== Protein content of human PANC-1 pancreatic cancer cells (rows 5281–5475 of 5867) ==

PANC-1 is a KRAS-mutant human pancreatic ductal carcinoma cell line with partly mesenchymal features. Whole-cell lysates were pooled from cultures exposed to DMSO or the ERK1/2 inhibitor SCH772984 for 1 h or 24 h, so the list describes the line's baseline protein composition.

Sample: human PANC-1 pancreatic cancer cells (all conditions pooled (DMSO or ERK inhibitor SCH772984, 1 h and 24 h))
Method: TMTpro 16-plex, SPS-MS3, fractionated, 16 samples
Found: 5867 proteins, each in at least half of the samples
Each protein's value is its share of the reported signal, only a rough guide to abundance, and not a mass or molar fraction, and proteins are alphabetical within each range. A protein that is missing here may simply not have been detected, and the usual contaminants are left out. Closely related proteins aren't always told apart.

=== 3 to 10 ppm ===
gene	accession	protein
ADAM8	P78325	Disintegrin and metalloproteinase domain-containing protein 8
ADCY9	O60503	Adenylate cyclase type 9
AGA	P20933	N(4)-(beta-N-acetylglucosaminyl)-L-asparaginase
AGGF1	Q8N302	Angiogenic factor with G patch and FHA domains 1
AIRIM	Q9NX04	AFG2-interacting ribosome maturation factor
ALG12	Q9BV10	Dol-P-Man:Man(7)GlcNAc(2)-PP-Dol alpha-1,6-mannosyltransferase
AMBRA1	Q9C0C7	Activating molecule in BECN1-regulated autophagy protein 1
AMFR	Q9UKV5	E3 ubiquitin-protein ligase AMFR
AMMECR1	Q9Y4X0	Nuclear protein AMMECR1
ANKRD54	Q6NXT1	Ankyrin repeat domain-containing protein 54
AP4M1	O00189	AP-4 complex subunit mu-1
AP4S1	Q9Y587	AP-4 complex subunit sigma-1
AP5B1	Q2VPB7	AP-5 complex subunit beta-1
APOL3	O95236	Apolipoprotein L3
ARHGEF17	Q96PE2	Rho guanine nucleotide exchange factor 17
ASXL2	Q76L83	Putative Polycomb group protein ASXL2
ATXN7L3	Q14CW9	Ataxin-7-like protein 3
BNIP3	Q12983	BCL2/adenovirus E1B 19 kDa protein-interacting protein 3
BORCS7	Q96B45	BLOC-1-related complex subunit 7
BPGM	P07738	Bisphosphoglycerate mutase
BSCL2	Q96G97	Seipin
BTN2A1	Q7KYR7	Butyrophilin subfamily 2 member A1
CABLES1	Q8TDN4	CDK5 and ABL1 enzyme substrate 1
CARD11	Q9BXL7	Caspase recruitment domain-containing protein 11
CASP8AP2	Q9UKL3	CASP8-associated protein 2
CCDC174	Q6PII3	Coiled-coil domain-containing protein 174
CCNY	Q8ND76	Cyclin-Y
CDK2AP1/CDK2AP2	O14519	Cyclin-dependent kinase 2-associated protein 1
CELSR1	Q9NYQ6	Cadherin EGF LAG seven-pass G-type receptor 1
CENPC	Q03188	Centromere protein C
CHCHD1	Q96BP2	Small ribosomal subunit protein mS37
CHML	P26374	Rab proteins geranylgeranyltransferase component A 2
CIAO2A	Q9H5X1	Cytosolic iron-sulfur assembly component 2A
CIAO3	Q9H6Q4	Cytosolic iron-sulfur assembly component 3
CISD3	P0C7P0	CDGSH iron-sulfur domain-containing protein 3, mitochondrial
CLSTN1	O94985	Calsyntenin-1
CMTM3	Q96MX0	CKLF-like MARVEL transmembrane domain-containing protein 3
CNOT6L	Q96LI5	CCR4-NOT transcription complex subunit 6-like
COQ8B	Q96D53	Atypical kinase COQ8B, mitochondrial
CXXC1	Q9P0U4	CXXC-type zinc finger protein 1
DDX59	Q5T1V6	Probable ATP-dependent RNA helicase DDX59
DENND2B	P78524	DENN domain-containing protein 2B
DENND4A	Q7Z401	C-myc promoter-binding protein
DNAJC14	Q6Y2X3	DnaJ homolog subfamily C member 14
DOT1L	Q8TEK3	Histone-lysine N-methyltransferase, H3 lysine-79 specific
DROSHA	Q9NRR4	Ribonuclease 3
DZIP3	Q86Y13	E3 ubiquitin-protein ligase DZIP3
EEF1AKMT4/EEF1AKMT4-ECE2	P0DPD7	EEF1A lysine methyltransferase 4
EIF4EBP2	Q13542	Eukaryotic translation initiation factor 4E-binding protein 2
FAM53C	Q9NYF3	Protein FAM53C
FAM89B	Q8N5H3	Leucine repeat adapter protein 25
FBXO30	Q8TB52	F-box only protein 30
FHIP1B	Q8N612	FHF complex subunit HOOK-interacting protein 1B
FHOD3	Q2V2M9	FH1/FH2 domain-containing protein 3
FIG4	Q92562	Polyphosphoinositide phosphatase
FLYWCH1	Q4VC44	FLYWCH-type zinc finger-containing protein 1
FNIP1	Q8TF40	Folliculin-interacting protein 1
FREM2	Q5SZK8	FRAS1-related extracellular matrix protein 2
GARRE1	O15063	Granule associated Rac and RHOG effector protein 1
GEN1	Q17RS7	Flap endonuclease GEN homolog 1
GINS1	Q14691	DNA replication complex GINS protein PSF1
GRPEL2	Q8TAA5	GrpE protein homolog 2, mitochondrial
HAUS3	Q68CZ6	HAUS augmin-like complex subunit 3
HMG20B	Q9P0W2	SWI/SNF-related matrix-associated actin-dependent regulator of chromatin subfamily E member 1-related
IFT22	Q9H7X7	Intraflagellar transport protein 22 homolog
IFT56	A0AVF1	Intraflagellar transport protein 56
INO80E	Q8NBZ0	INO80 complex subunit E
IRAK2	O43187	Interleukin-1 receptor-associated kinase-like 2
ITGB1BP1	O14713	Integrin beta-1-binding protein 1
JUN	P05412	Transcription factor Jun
KANK1	Q14678	KN motif and ankyrin repeat domain-containing protein 1
KCNAB2	Q13303	Voltage-gated potassium channel subunit beta-2
KCNK6	Q9Y257	Potassium channel subfamily K member 6
KCTD5	Q9NXV2	BTB/POZ domain-containing protein KCTD5
KDM2B	Q8NHM5	Lysine-specific demethylase 2B
KDM6A	O15550	Lysine-specific demethylase 6A
KIAA0513	O60268	Uncharacterized protein KIAA0513
KIF18A	Q8NI77	Kinesin-like protein KIF18A
KLHL9/KLHL13	Q9P2J3	Kelch-like protein 9
L3MBTL2	Q969R5	Lethal(3)malignant brain tumor-like protein 2
LENG9	Q96B70	Leukocyte receptor cluster member 9
LEPROT	O15243	Leptin receptor gene-related protein
LIG4	P49917	DNA ligase 4
LMO4	P61968	LIM domain transcription factor LMO4
LRIF1	Q5T3J3	Ligand-dependent nuclear receptor-interacting factor 1
LRRC8D	Q7L1W4	Volume-regulated anion channel subunit LRRC8D
LTBP1	Q14766	Latent-transforming growth factor beta-binding protein 1
MANEAL	Q5VSG8	Glycoprotein endo-alpha-1,2-mannosidase-like protein
MAP9	Q49MG5	Microtubule-associated protein 9
MAPK9	P45984	Mitogen-activated protein kinase 9
MAST2	Q6P0Q8	Microtubule-associated serine/threonine-protein kinase 2
MCM10	Q7L590	Protein MCM10 homolog
MED31	Q9Y3C7	Mediator of RNA polymerase II transcription subunit 31
MED9	Q9NWA0	Mediator of RNA polymerase II transcription subunit 9
METTL15	A6NJ78	12S rRNA N(4)-cytidine methyltransferase METTL15
MRPL18	Q9H0U6	Large ribosomal subunit protein uL18m
MTMR10	Q9NXD2	Myotubularin-related protein 10
MTRFR	Q9H3J6	Mitochondrial translation release factor in rescue
NABP2	Q9BQ15	SOSS complex subunit B1
NFATC3	Q12968	Nuclear factor of activated T-cells, cytoplasmic 3
ORAI1	Q96D31	Calcium release-activated calcium channel protein 1
ORC6	Q9Y5N6	Origin recognition complex subunit 6
OTUB2	Q96DC9	Ubiquitin thioesterase OTUB2
PCSK6	P29122	Proprotein convertase subtilisin/kexin type 6
PCYOX1L	Q8NBM8	Prenylcysteine oxidase 1-like
PGGHG	Q32M88	Protein-glucosylgalactosylhydroxylysine glucosidase
PHF19	Q5T6S3	PHD finger protein 19
PLEKHO2	Q8TD55	Pleckstrin homology domain-containing family O member 2
PLXNA2/PLXNA4	O75051	Plexin-A2
POLR2K	P53803	DNA-directed RNA polymerases I, II, and III subunit RPABC4
PPP2R3A	Q06190	Serine/threonine-protein phosphatase 2A regulatory subunit B'' subunit alpha
PPP2R5B	Q15173	Serine/threonine-protein phosphatase 2A 56 kDa regulatory subunit beta isoform
PRPF18	Q99633	Pre-mRNA-splicing factor 18
PSMG4	Q5JS54	Proteasome assembly chaperone 4
PTRH1	Q86Y79	Peptidyl-tRNA hydrolase
RAB28	P51157	Ras-related protein Rab-28
RASSF3	Q86WH2	Ras association domain-containing protein 3
RBFA	Q8N0V3	Putative ribosome-binding factor A, mitochondrial
RBP7	Q96R05	Retinoid-binding protein 7
RCN3	Q96D15	Reticulocalbin-3
RERE	Q9P2R6	Arginine-glutamic acid dipeptide repeats protein
RFXAP	O00287	Regulatory factor X-associated protein
RMI1	Q9H9A7	RecQ-mediated genome instability protein 1
RNF10	Q8N5U6	E3 ubiquitin-protein ligase RNF10
RNF121/RNF175	Q9H920	E3 ubiquitin ligase RNF121
RNF216	Q9NWF9	E3 ubiquitin-protein ligase RNF216
RNF34	Q969K3	E3 ubiquitin-protein ligase RNF34
RPS6KB2	Q9UBS0	Ribosomal protein S6 kinase beta-2
RUFY3	Q7L099	Protein RUFY3
RWDD2B	P57060	RWD domain-containing protein 2B
SASH1	O94885	SAM and SH3 domain-containing protein 1
SETDB1	Q15047	Histone-lysine N-methyltransferase SETDB1
SGTB	Q96EQ0	Small glutamine-rich tetratricopeptide repeat-containing protein beta
SH3BP5L	Q7L8J4	SH3 domain-binding protein 5-like
SLC12A6	Q9UHW9	Solute carrier family 12 member 6
SLC25A29	Q8N8R3	Mitochondrial basic amino acids transporter
SLC25A33	Q9BSK2	Solute carrier family 25 member 33
SLC35A1	P78382	CMP-sialic acid transporter
SLC35F6	Q8N357	Solute carrier family 35 member F6
SLC39A4	Q6P5W5	Zinc transporter ZIP4
SLC52A2	Q9HAB3	Solute carrier family 52, riboflavin transporter, member 2
SMIM7	Q9BQ49	Small integral membrane protein 7
SMPD2	O60906	Sphingomyelin phosphodiesterase 2
SOWAHB	A6NEL2	Ankyrin repeat domain-containing protein SOWAHB
SP2	Q02086	Transcription factor Sp2
SRSF8	Q9BRL6	Serine/arginine-rich splicing factor 8
SSBP4	Q9BWG4	Single-stranded DNA-binding protein 4
SSH1	Q8WYL5	Protein phosphatase Slingshot homolog 1
SSH2	Q76I76	Protein phosphatase Slingshot homolog 2
ST3GAL2	Q16842	CMP-N-acetylneuraminate-beta-galactosamide-alpha-2,3-sialyltransferase 2
STK32C	Q86UX6	Serine/threonine-protein kinase 32C
STN1	Q9H668	CST complex subunit STN1
STX10	O60499	Syntaxin-10
SZT2	Q5T011	KICSTOR complex protein SZT2
TADA2B	Q86TJ2	Transcriptional adapter 2-beta
TCEA2	Q15560	Transcription elongation factor A protein 2
TCF12	Q99081	Transcription factor 12
TCTN3	Q6NUS6	Tectonic-3
TEAD1	P28347	Transcriptional enhancer factor TEF-1
TFE3	P19532	Transcription factor E3
THSD4	Q6ZMP0	Thrombospondin type-1 domain-containing protein 4
TMEM147	Q9BVK8	BOS complex subunit TMEM147
TMEM184B	Q9Y519	Transmembrane protein 184B
TMEM248	Q9NWD8	Transmembrane protein 248
TOR2A	Q5JU69	Torsin-2A
TPPP3	Q9BW30	Tubulin polymerization-promoting protein family member 3
TRAF3IP1	Q8TDR0	TRAF3-interacting protein 1
TRAF7	Q6Q0C0	E3 ubiquitin-protein ligase TRAF7
TRIM36	Q9NQ86	E3 ubiquitin-protein ligase TRIM36
TRIM68	Q6AZZ1	E3 ubiquitin-protein ligase TRIM68
TSEN2	Q8NCE0	tRNA-splicing endonuclease subunit Sen2
TUBE1	Q9UJT0	Tubulin epsilon chain
TYSND1	Q2T9J0	Peroxisomal leader peptide-processing protease
UGGT2	Q9NYU1	UDP-glucose:glycoprotein glucosyltransferase 2
ULK3	Q6PHR2	Serine/threonine-protein kinase ULK3
UNC119	Q13432	Protein unc-119 homolog A
UQCC3	Q6UW78	Ubiquinol-cytochrome-c reductase complex assembly factor 3
VAMP2	P63027	Vesicle-associated membrane protein 2
VHL	P40337	von Hippel-Lindau disease tumor suppressor
VPS13B	Q7Z7G8	Intermembrane lipid transfer protein VPS13B
VPS72	Q15906	Vacuolar protein sorting-associated protein 72 homolog
VSNL1	P62760	Visinin-like protein 1
WIPF1	O43516	WAS/WASL-interacting protein family member 1
XPC	Q01831	DNA repair protein complementing XP-C cells
ZBTB10	Q96DT7	Zinc finger and BTB domain-containing protein 10
ZNF143	P52747	Zinc finger protein 143
ZNF280D	Q6N043	Zinc finger protein 280D
ZNF48	Q96MX3	Zinc finger protein 48
ZNF780A	O75290	Zinc finger protein 780A
ZNRF2	Q8NHG8	E3 ubiquitin-protein ligase ZNRF2
ZXDC	Q2QGD7	Zinc finger protein ZXDC

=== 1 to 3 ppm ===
gene	protein id	protein
GAB2	Q9UQC2	GRB2-associated-binding protein 2
MED21	Q13503	Mediator of RNA polymerase II transcription subunit 21
MSL3	Q8N5Y2	MSL complex subunit 3
PDK3	Q15120	[Pyruvate dehydrogenase (acetyl-transferring)] kinase isozyme 3, mitochondrial